# Oxylipins in adipose tissue of vehicle-treated male C57BL/6 mice

Adipose tissue was taken from male C57BL/6 mice that received vehicle by oral gavage for five days. These mice were the controls in an experiment testing HQL-79, an oral inhibitor of hematopoietic prostaglandin D synthase (H-PGDS), the enzyme that makes prostaglandin D2. Oxylipins are oxidized products of polyunsaturated fatty acids such as linoleic, arachidonic, eicosapentaenoic and docosahexaenoic acid, and they were measured with a targeted LC-MS/MS panel. The mice were fed freely and killed in the late morning; the fat depot sampled is not specified.

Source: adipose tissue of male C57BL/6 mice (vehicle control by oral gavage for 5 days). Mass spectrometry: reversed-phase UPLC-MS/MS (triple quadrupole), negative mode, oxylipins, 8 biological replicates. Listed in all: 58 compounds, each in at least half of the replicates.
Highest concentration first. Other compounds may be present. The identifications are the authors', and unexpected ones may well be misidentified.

Rank	Name
1	13-HODE
2	9-HODE
3	9,10-Epoxystearic acid
4	9,12,13-TriHOME
5	12-HETE
6	15-HETE
7	14-HDoHE
8	PGD2
9	9-KODE
10	11-HETE
11	12(13)-Ep-9-KODE
12	5-HETE
13	9-HETE
14	8-HETE
15	17-HDoHE
16	13-HOTrE
17	13-KODE
18	9(10)-EpOME
19	17,18-DiHETE
20	12(13)-EpOME
21	PGE2
22	9,10-DiHOME
23	LXA4
24	12-HEPE
25	12,13-DiHOME
26	15-HEPE
27	PGF2a
28	8,15-DiHETE
29	4-HDoHE
30	9-HEPE
31	14(15)-EpETrE
32	5-HEPE
33	15(16)-EpODE
34	15-deoxy-PGJ2
35	19(20)-EpDPE
36	8(9)-EpETrE
37	11(12)-EpETrE
38	10-Nitrooleic acid
39	15-KETE
40	6-trans-LTB4
41	6-keto-PGF1a
42	9(10)-EpODE
43	19,20-DiHDPA
44	5-KETE
45	PGE1
46	TXB2
47	15,16-DiHODE
48	9-HOTrE
49	5,15-DiHETE
50	20-HETE
51	14,15-DiHETrE
52	8,9-DiHETrE
53	12(13)-EpODE
54	11,12-DiHETrE
55	PGE3
56	9,10-DiHODE
57	15-keto-PGE2
58	5,6-DiHETrE

Linoleic acid products 13-HODE and 9-HODE lead the list, and 9,12,13-TriHOME follows after 9,10-epoxystearic acid, an oleic acid product. This fits linoleate being the main polyunsaturated fatty acid stored in mouse fat. Hydroxy fatty acids of this kind can also form by non-enzymatic oxidation during handling. Among the prostaglandins, PGD2 is well above PGE2 and PGF2a.